queA S-adenosylmethionine:tRNA ribosyltransferase-isomerase in Zymomonas mobilis

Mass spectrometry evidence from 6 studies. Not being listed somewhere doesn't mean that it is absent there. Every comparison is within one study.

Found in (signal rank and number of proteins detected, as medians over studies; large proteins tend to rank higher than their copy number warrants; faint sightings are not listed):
• cultured cells	no. 680 of 1500 (6 studies, 640 to 890)

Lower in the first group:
• cell pellets of Zymomonas mobilis ZM4 expressing Caulobacter crescentus glycosyl hydrolase GH3; cellobiose-adapted growth vs glucose growth: 2.6× (n=3)
• Zymomonas mobilis ZM4 cultures grown anaerobically; 0.6 M ethanol vs untreated minimal medium: 1.7× (n=3)
• Zymomonas mobilis ZM4 cultures grown anaerobically; 0.8 M ethanol vs untreated minimal medium: 2.2× (n=3)